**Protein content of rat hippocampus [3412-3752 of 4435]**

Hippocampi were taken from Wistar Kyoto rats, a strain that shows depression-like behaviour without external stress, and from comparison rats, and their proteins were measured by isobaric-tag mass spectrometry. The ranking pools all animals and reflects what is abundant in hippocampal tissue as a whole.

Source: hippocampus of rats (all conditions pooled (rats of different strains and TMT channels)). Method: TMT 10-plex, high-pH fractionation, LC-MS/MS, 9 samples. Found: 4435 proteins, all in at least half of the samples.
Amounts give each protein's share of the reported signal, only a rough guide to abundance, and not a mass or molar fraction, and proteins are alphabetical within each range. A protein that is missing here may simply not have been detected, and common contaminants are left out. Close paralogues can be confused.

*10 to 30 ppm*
Gene	Protein id	Name
A0A0G2JZP9	A0A0G2JZP9	
AABR07034438.1	D3ZCR9	UBX domain-containing protein 7
Abca1	F1LNL3	ATP binding cassette subfamily A member 1
Abca3	A0A0G2K1Q8	Phospholipid-transporting ATPase ABCA3
Acad10	M0R6F2	Acyl-CoA dehydrogenase family, member 10
Acbd3	Q7TNY6	Golgi resident protein GCP60
Acp2	P20611	Lysosomal acid phosphatase
Adam10	Q10743	Disintegrin and metalloproteinase domain-containing protein 10
Adcy5	Q04400	Adenylate cyclase type 5
Adhfe1	Q4QQW3	Hydroxyacid-oxoacid transhydrogenase, mitochondrial
Aftph	D3ZQQ1	Aftiphilin
Ago1	D4AC38	Protein argonaute
Aif1	P55009	Allograft inflammatory factor 1
Alad	P06214	Delta-aminolevulinic acid dehydratase
Amacr	P70473	Alpha-methylacyl-CoA racemase
Ankrd34a	Q5BJT1	Ankyrin repeat domain-containing protein 34A
Apba1	O35430	Amyloid-beta A4 precursor protein-binding family A member 1
Aplp1	F1LRS5	Amyloid beta precursor like protein 1
Arfgap3	Q4KLN7	ADP-ribosylation factor GTPase-activating protein 3
Arhgap25	D3ZGL1	Rho GTPase activating protein 25
Arhgap5	A0A0G2K7N9	Rho GTPase-activating protein 5
Arhgef26	D4A1D2	Rho guanine nucleotide exchange factor 26
Atad1	Q505J9	Outer mitochondrial transmembrane helix translocase
Atp8a2	D4A3X6	Phospholipid-transporting ATPase
Atrx	A0A0G2JXZ3	Transcriptional regulator ATRX
Baalc	Q920K5	Brain and acute leukemia cytoplasmic protein
Babam2	Q6P7Q1	BRISC and BRCA1-A complex member 2
Bag3	Q5U2U8	
Bax	G3V8T9	Apoptosis regulator BAX
Becn1	Q91XJ1	Beclin-1
Bloc1s1	D3ZKU7	Biogenesis of lysosome-related organelles complex 1 subunit 1
Bltp3a	D3ZMR2	Bridge-like lipid transfer protein family member 3A
Bmpr2	F1LQC5	receptor protein serine/threonine kinase
Bod1	Q6AYJ2	Biorientation of chromosomes in cell division protein 1
Brcc3	B2RYM5	Lys-63-specific deubiquitinase BRCC36
Brox	Q4V8K5	BRO1 domain-containing protein BROX
Cacng3	Q8VHX0	Voltage-dependent calcium channel gamma-3 subunit
Cav1	P41350	Caveolin-1
Cd44	P26051	CD44 antigen
Cdc37l1	Q5XIC3	Hsp90 co-chaperone Cdc37-like 1
Chrm1	P08482	Muscarinic acetylcholine receptor M1
Chtop	Q498T2	Chromatin target of PRMT1 protein
Cirbp	P60825	Cold-inducible RNA-binding protein
Cldn10	A0A1W2Q674	Claudin
Clip3	D4A507	CAP-GLY domain containing linker protein 3
Cmbl	Q7TP52	Carboxymethylenebutenolidase homolog
Cnst	D3ZKK3	Consortin, connexin sorting protein
Coa5	D3ZB55	
Commd10	Q68FS9	COMM domain containing 10
Coq3	Q63159	Ubiquinone biosynthesis O-methyltransferase, mitochondrial
Cox15	D4A414	Cytochrome c oxidase assembly homolog COX15
Cpeb3	D4AD99	Cytoplasmic polyadenylation element binding protein 3
Cpsf7	Q5XI29	Cleavage and polyadenylation specificity factor subunit 7
Ctsa	Q6AYS3	
Ctsl	P07154	Procathepsin L
Ddrgk1	D3ZAS9	DDRGK domain-containing protein 1
Ddx21	Q3B8Q1	Nucleolar RNA helicase 2
Dennd4b	F1LTT7	DENN domain containing 4B
Dgki	F1MAB7	Diacylglycerol kinase iota
Dhrs7	D4A0T8	Dehydrogenase/reductase 7
Dis3l2	D3ZIL9	DIS3-like exonuclease 2
Dmac2l	Q5XIM4	ATP synthase subunit s, mitochondrial
Dnah8	F1MAM6	Dynein, axonemal, heavy chain 8
Dnph1	O35820	5-hydroxymethyl-dUMP N-hydrolase
Dpf2	G3V8U3	Double PHD fingers 2
Dpm3	D3ZIJ5	Dolichol-phosphate mannosyltransferase subunit 3
Dpy19l1	D4AD75	Protein C-mannosyl-transferase DPY19L1
Dynlt3	Q5XI90	Dynein light chain Tctex-type 3
Echdc1	Q6AYG5	Ethylmalonyl-CoA decarboxylase
Edc3	F1M7Z1	Enhancer of mRNA-decapping protein 3
Eefsec	B5DEJ5	
Efr3a	D4ADS9	Protein EFR3 homolog A
Ehd2	Q4V8H8	EH domain-containing protein 2
Eif2b3	P70541	Translation initiation factor eIF2B subunit gamma
Eif2b4	Q63186	Translation initiation factor eIF2B subunit delta
Eif3m	D3ZAZ0	Eukaryotic translation initiation factor 3 subunit M
Elmod1	D3ZDJ3	ELMO domain containing 1
Elmod2	D3ZNV6	ELMO domain containing 2
Emc10	Q6AYH6	ER membrane protein complex subunit 10
Emc3	Q5U2V8	ER membrane protein complex subunit 3
Emc7	D3ZQL1	Endoplasmic reticulum membrane protein complex subunit 7
Eml6	D3ZQR6	EMAP like 6
Endog	Q3V5X8	
Epb41	A0A0G2KAK2	Protein 4.1
Epha5	P54757	Ephrin type-A receptor 5
Epha6	P54758	Ephrin type-A receptor 6
Epm2a	Q91XQ2	Laforin
Fam114a2	D3ZC89	Family with sequence similarity 114, member A2
Fam210a	Q5XIJ4	Protein FAM210A
Fbxl15	D4ABB4	F-box/LRR-repeat protein 15
Fbxo6	Q923V4	F-box only protein 6
Gab1	D3ZAL7	GRB2-associated binding protein 1
Gabrb2	P63138	Gamma-aminobutyric acid receptor subunit beta-2
Gatad2b	Q4V8E1	GATA zinc finger domain containing 2B
Ggact	Q4KM86	Gamma-glutamylaminecyclotransferase
Glrx2	Q6AXW1	Glutaredoxin-2, mitochondrial
Gns	Q32KJ5	N-acetylglucosamine-6-sulfatase
Gpcpd1	Q80VJ4	Glycerophosphocholine phosphodiesterase GPCPD1
Gpx4	P36970	Phospholipid hydroperoxide glutathione peroxidase
Grik2	P42260	Glutamate receptor ionotropic, kainate 2
Gtf2b	P62916	Transcription initiation factor IIB
Gucy1a1	P19686	Guanylate cyclase soluble subunit alpha-1
Hdac5	F1LM64	Histone deacetylase
Hebp2	D3ZHC4	Heme-binding protein 2
Hectd3	F1LVZ9	E3 ubiquitin-protein ligase HECTD3
Hibadh	P29266	3-hydroxyisobutyrate dehydrogenase, mitochondrial
Hivep2	Q00900	Human immunodeficiency virus type I enhancer-binding protein 2 homolog
Hmga1	Q8K585	High mobility group protein HMG-I/HMG-Y
Hnrnph1	Q8VHV7	Heterogeneous nuclear ribonucleoprotein H
Ice1	D3ZK16	Interactor of little elongation complex ELL subunit 1
Igfbp7	F1M9B2	Insulin-like growth factor binding protein 7
Il1rapl1	P59824	Interleukin-1 receptor accessory protein-like 1
Insr	P15127	Insulin receptor
Islr2	M0R4G0	Immunoglobulin superfamily containing leucine-rich repeat protein 2
Isoc2b	M0RAK2	Isochorismatase domain containing 2b
Itfg1	Q8R4E1	T-cell immunomodulatory protein
Itga6	G3V667	Integrin subunit alpha 6
Ivns1abp	A0A0G2QC03	Influenza virus NS1A binding protein
Jam2	F1M065	
Kazn	Q5FWS6	Kazrin
Kcna1	P10499	Potassium voltage-gated channel subfamily A member 1
Kcna3	P15384	Potassium voltage-gated channel subfamily A member 3
Lamtor2	A0A1B0GWT7	Late endosomal/lysosomal adaptor, MAPK and MTOR activator 2
Lmcd1	Q6AYF2	LIM and cysteine-rich domains protein 1
Lpcat4	D3ZR52	Lysophosphatidylcholine acyltransferase 4
Lsm14b	A0A0G2JZY0	LSM family member 14B
Lzts3	Q8K1Q4	Leucine zipper putative tumor suppressor 3
Maged1	Q9ES73	Melanoma-associated antigen D1
Man2a2	D4A4J3	Alpha-mannosidase
Map2k6	Q925D6	mitogen-activated protein kinase kinase
Map4k5	D3ZHL6	Mitogen-activated protein kinase kinase kinase kinase
Mavs	Q66HG9	Mitochondrial antiviral-signaling protein
Mindy2	D3ZWA1	Ubiquitin carboxyl-terminal hydrolase
Mios	D3Z9C0	Meiosis regulator for oocyte development
Mms19	M0R6T4	MMS19 nucleotide excision repair protein
Mon1a	B1WC06	Vacuolar fusion protein MON1 homolog
Mon2	D3ZCG3	Protein MON2 homolog
Mrpl44	Q4G067	
Mrpl53	B2RYW4	Large ribosomal subunit protein mL53
Mrps22	Q0D2L2	Mitochondrial ribosomal protein S22
Mrps30	D4A833	Mitochondrial ribosomal protein S30
Msto1	D3ZMW3	Protein misato homolog 1
Mta1	Q62599	Metastasis-associated protein MTA1
Mtif2	F7FDM3	
Mvp	Q62667	Major vault protein
Naf1	Q52KK4	H/ACA ribonucleoprotein complex non-core subunit NAF1
Nat9	B0BN73	
Neo1	P97603	Neogenin
Ngly1	Q5XI55	Peptide-N(4)-(N-acetyl-beta-glucosaminyl)asparagine amidase
Niban2	B4F7E8	Protein Niban 2
Nit2	Q497B0	Omega-amidase NIT2
Npl	Q66H59	N-acetylneuraminate lyase
Nsdhl	Q5PPL3	Sterol-4-alpha-carboxylate 3-dehydrogenase, decarboxylating
Ntmt1	Q5BJX0	N-terminal Xaa-Pro-Lys N-methyltransferase 1
Nudt16l1	B0BNG7	Tudor-interacting repair regulator protein
Nudt4	Q99MY2	Diphosphoinositol polyphosphate phosphohydrolase 2
Nup133	D3Z8B2	Nuclear pore complex protein Nup133
Nup210	P11654	Nuclear pore membrane glycoprotein 210
Nwd2	A0A0G2JZT1	NACHT and WD repeat domain containing 2
Osgep	Q9WVS2	tRNA N6-adenosine threonylcarbamoyltransferase
P2rx7	Q64663	P2X purinoceptor 7
Pals1	B4F7E7	Protein PALS1
Parp1	P27008	Poly [ADP-ribose] polymerase 1
Parva	Q9HB97	Alpha-parvin
Pdf	F1LVY9	Peptide deformylase
Phldb1	D3ZNS1	Pleckstrin homology-like domain, family B, member 1
Pik3c2a	D3ZTF6	Phosphatidylinositol 4-phosphate 3-kinase C2 domain-containing subunit alpha
Pik3cb	Q9Z1L0	Phosphatidylinositol 4,5-bisphosphate 3-kinase catalytic subunit beta isoform
Pik3r1	Q63787	Phosphatidylinositol 3-kinase regulatory subunit alpha
Pip4p2	Q4V888	Type 2 phosphatidylinositol 4,5-bisphosphate 4-phosphatase
Plcb3	Q99JE6	1-phosphatidylinositol 4,5-bisphosphate phosphodiesterase beta-3
Plekho2	D3Z9K4	Pleckstrin homology domain containing O2
Plg	Q01177	Plasminogen
Poglut1	G3V9D0	Protein O-glucosyltransferase 1
Ppcdc	D3ZZZ5	Phosphopantothenoylcysteine decarboxylase
Ppp1cc	A0A0G2JVK2	Serine/threonine-protein phosphatase
Ppp1r11	Q6MFY6	E3 ubiquitin-protein ligase PPP1R11
Prkab2	Q9QZH4	5'-AMP-activated protein kinase subunit beta-2
Prpsap1	Q63468	Phosphoribosyl pyrophosphate synthase-associated protein 1
Psmg2	D3ZAQ4	Proteasome assembly chaperone 2
Pter	Q63530	N-acetyltaurine hydrolase
Ptpn12	G3V7Q4	Tyrosine-protein phosphatase non-receptor type 12
Ptprn	Q63259	Receptor-type tyrosine-protein phosphatase-like N
Pyroxd2	Q68FT3	Pyridine nucleotide-disulfide oxidoreductase domain-containing protein 2
Rab15	P35289	Ras-related protein Rab-15
Rab23	D3ZRM5	Ras-related protein Rab-23
Rab3ip	Q62739	Rab-3A-interacting protein
Rab9a	Q99P75	Ras-related protein Rab-9A
Rac3	M0R5T4	Rac family small GTPase 3
Rad23a	Q5XFX7	UV excision repair protein RAD23
Raf1	P11345	RAF proto-oncogene serine/threonine-protein kinase
Ranbp9	F1LVV3	RAN binding protein 9
Rapgef1	F1M8L9	CRK SH3-binding GNRP
Rasa2	Q63713	Ras GTPase-activating protein 2
Rbm26	D3ZRC3	RNA binding motif protein 26
Rcc2	F1LVV4	Protein RCC2
Rgs12	O08774	Regulator of G-protein signaling 12
Rnf31	E9PU29	RBR-type E3 ubiquitin transferase
Rras	D3Z8L7	Ras-related protein R-Ras
RT1-A2	P16391	RT1 class I histocompatibility antigen, AA alpha chain
S100a16	B0BMX3	
Scfd2	Q5U2R9	Sec1 family domain containing 2
Scg3	P47868	Secretogranin-3
Scn3b	Q9JK00	Sodium channel regulatory subunit beta-3
Scrn2	Q6AYR8	Secernin-2
Sec11c	Q9WTR7	Signal peptidase complex catalytic subunit SEC11C
Sec14l2	Q5EBD0	SEC14-like 2 (S. cerevisiae)
Serinc1	Q7TNK0	Serine incorporator 1
Serpini1	Q9JLD2	Neuroserpin
Shc3	O70143	SHC-transforming protein 3
Slc25a24	B1WC67	Mitochondrial adenyl nucleotide antiporter SLC25A24
Slc7a5	Q63016	Large neutral amino acids transporter small subunit 1
Slitrk5	M0R9U3	SLIT and NTRK-like family, member 5
Snx17	Q6AYS6	Sorting nexin-17
Spart	E9PT90	Spartin
Srsf4	G3V798	Serine and arginine rich splicing factor 4
Ssr3	Q08013	Translocon-associated protein subunit gamma
Stau2	Q68SB1	Double-stranded RNA-binding protein Staufen homolog 2
Stk11	D4AE59	Serine/threonine-protein kinase STK11
Ston2	D4AB66	Stonin-2
Supt6h	A0A0G2K0J0	Transcription elongation factor SPT6
Susd2	A0A0G2K0Q8	Sushi domain containing 2
Taf15	B2RYG5	TATA-box binding protein associated factor 15
Tcof1	D4A206	Treacle ribosome biogenesis factor 1
Thy1	P01830	Thy-1 membrane glycoprotein
Tiam2	D3ZMS5	TIAM Rac1 associated GEF 2
Tm9sf3	D3ZUD8	Transmembrane 9 superfamily member
Tmed2	Q63524	Transmembrane emp24 domain-containing protein 2
Tmem143	A0A0G2K513	Transmembrane protein 143
Tmem214	A1L1L2	Transmembrane protein 214
Tmem33	Q9Z142	Transmembrane protein 33
Tmem63b	D4A105	Transmembrane protein 63B
Tnfaip8	A0A0G2K2P3	Tumor necrosis factor alpha-induced protein 8
Tnfrsf21	D3ZF92	Tumor necrosis factor receptor superfamily member 21
Tp53rkb	D3ZCD7	non-specific serine/threonine protein kinase
Tra2a	B1WC25	Transformer-2 protein homolog alpha
Ttyh2	D4A4P8	Protein tweety homolog
Tubgcp2	B2RYP8	
Ube4b	F1M8V2	Ubiquitin conjugation factor E4
Ubr7	Q642A8	Putative E3 ubiquitin-protein ligase UBR7
Ubxn1	Q499N6	UBX domain-containing protein 1
Ufc1	Q6BBI8	Ubiquitin-fold modifier-conjugating enzyme 1
Vamp4	A0A096MJ99	Vesicle-associated membrane protein 4
Vangl2	P84889	Vang-like protein 2
Vps26c	E9PU42	Vacuolar protein sorting-associated protein 26C
Vps41	D3ZVH6	Vacuolar protein sorting-associated protein 41 homolog
Washc1	B2RYF7	WASH complex subunit 1
Wdr17	M0R6L2	WD repeat domain 17
Wdr54	D3ZX63	WD repeat domain 54
Xrn2	D4A914	5'-3' exoribonuclease
Ypel5	D4A4Q3	Protein yippee-like
Zc3h7b	A0A0G2K214	Zinc finger CCCH-type containing 7B
Zdhhc5	Q2THW7	Palmitoyltransferase ZDHHC5

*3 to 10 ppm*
Gene	Accession	Name
A0A0G2K4U7	A0A0G2K4U7	
Acvr1	P80201	Activin receptor type-1
Adar	P55266	Double-stranded RNA-specific adenosine deaminase
Akr1c15	D3ZF77	Aldo-keto reductase family 1 member C15
Ambp	Q64240	Protein AMBP
Anp32e	Q5XIE0	Acidic leucine-rich nuclear phosphoprotein 32 family member E
Cacna1c	P22002	Voltage-dependent L-type calcium channel subunit alpha-1C
Capn7	Q499T5	Calpain-7
Carmil1	F1M0N7	Capping protein regulator and myosin 1 linker 1
Ccdc124	D3ZUL1	Coiled-coil domain containing 124
Cnot4	Q498M7	CCR4-NOT transcription complex subunit 4
Cops7b	D3ZU52	COP9 signalosome subunit 7B
Ctss	Q02765	Cathepsin S
Cyb5b	P04166	Cytochrome b5 type B
Dap3	F7EZZ0	Small ribosomal subunit protein mS29
Dennd5b	M0R5A9	DENN domain containing 5B
Dnajc10	Q498R3	DnaJ homolog subfamily C member 10
Dohh	Q5PPJ4	Deoxyhypusine hydroxylase
Elp5	Q6IUP3	Elongator complex protein 5
Esd	B0BNE5	S-formylglutathione hydrolase
F8a1	M0RDU0	40-kDa huntingtin-associated protein
Fbxo7	Q68FS3	F-box only protein 7
Ganc	D4A7G5	Glucosidase, alpha; neutral C
Gjb6	Q6AZ42	Gap junction protein
Gnai3	P08753	Guanine nucleotide-binding protein G(i) subunit alpha-3
Golga1	D4A6K4	Golgin subfamily A member 1
Gpaa1	Q6AYM8	GPI-anchor transamidase component GPAA1
Gpr37	Q9QYC6	Prosaposin receptor GPR37
Gria4	G3V6W1	Glutamate receptor
Hexa	Q641X3	Beta-hexosaminidase subunit alpha
Hexim1	Q5M9G1	Protein HEXIM1
Hm13	D3ZP98	MCTS family member 2
Hps5	Q7TMC3	Hermansky-Pudlak syndrome 5 protein
Hs1bp3	D4A6D9	HCLS1-binding protein 3
Hspa14	Q6AYB4	Heat shock 70 kDa protein 14
Inppl1	Q9WVR3	Phosphatidylinositol 3,4,5-trisphosphate 5-phosphatase 2
Lrrc8d	Q5U308	Volume-regulated anion channel subunit LRRC8D
Lyn	Q07014	Tyrosine-protein kinase Lyn
Lyrm7	B4F7A1	Complex III assembly factor LYRM7
Maip1	Q6AY04	m-AAA protease-interacting protein 1, mitochondrial
Mbd3	F7EY92	Methyl-CpG binding domain protein 3
Mcf2l	Q63406	Guanine nucleotide exchange factor DBS
Nacc2/Nacc1	Q562B4	Nucleus accumbens-associated protein 2
Nanp	Q5M969	N-acylneuraminate-9-phosphatase
Nck1	A0A0G2JUA7	NCK adaptor protein 1
Necab1	Q9ESB5	N-terminal EF-hand calcium-binding protein 1
Nfib	O70186	Nuclear factor 1
Nherf2	Q920G2	Na(+)/H(+) exchange regulatory cofactor NHE-RF2
Nr2f2	O09018	COUP transcription factor 2
Nrip3	D4A2K5	Nuclear receptor interacting protein 3
Nup214	D4ACK1	Nucleoporin 214
Nutf2	P61972	Nuclear transport factor 2
Ogfr	Q9QXY4	Opioid growth factor receptor
Olfm2	Q568Y7	Noelin-2
P20767	P20767	Ig lambda-2 chain C region
Pcyt1a	P19836	Choline-phosphate cytidylyltransferase A
Phlpp1	Q9WTR8	PH domain leucine-rich repeat protein phosphatase 1
Pnpla6	D3ZRF6	Patatin-like phospholipase domain containing 6
Ppp1r13b	A0A0G2KB61	Protein phosphatase 1, regulatory subunit 13B
Prkcz	P09217	Protein kinase C zeta type
Ptpmt1	P0C089	Phosphatidylglycerophosphatase and protein-tyrosine phosphatase 1
Rab28	P51158	Ras-related protein Rab-28
Rbm12	Q6XLI7	RNA-binding protein 12
Rbm15	M0R3Z8	RNA-binding protein 15
Rnf123	D3ZXK7	E3 ubiquitin-protein ligase RNF123
Rnf7	D3Z8P1	cullin-RING-type E3 NEDD8 transferase
S100a9	P50116	Protein S100-A9
Samd9	A0A0G2JVW6	Sterile alpha motif domain containing 9
Sars2	D3ZM09	Serine--tRNA ligase, mitochondrial
Slc25a10	O89035	Mitochondrial dicarboxylate carrier
Slc25a13	F1LZW6	Electrogenic aspartate/glutamate antiporter SLC25A13, mitochondrial
Slitrk1	D3Z8D8	SLIT and NTRK-like family, member 1
Sms	Q3MIE9	Spermine synthase
Smu1	Q99M63	WD40 repeat-containing protein SMU1
Smyd5	D3ZII8	Protein-lysine N-trimethyltransferase SMYD5
Snx27	Q8K4V4	Sorting nexin-27
Ssrp1	Q04931	FACT complex subunit SSRP1
Tecpr2	D4A6U4	Tectonin beta-propeller repeat containing 2
Timp2	P30121	Metalloproteinase inhibitor 2
Tle4/Tle3	Q07141	Transducin-like enhancer protein 4
Tmed5	Q6AXN3	Transmembrane emp24 domain-containing protein 5
Tstd3	G3V8W9	Thiosulfate sulfurtransferase like domain containing 3
Ttc5	Q5BK48	Tetratricopeptide repeat protein 5
U2af1l4	Q7TP17	Splicing factor U2AF 26 kDa subunit
Uck1	B5DF24	Uridine-cytidine kinase
Xrcc5	G3V817	X-ray repair cross-complementing protein 5
Zbtb8os	M0R5Y9	Protein archease
Zfp326	A0A0G2K9Y9	DBIRD complex subunit ZNF326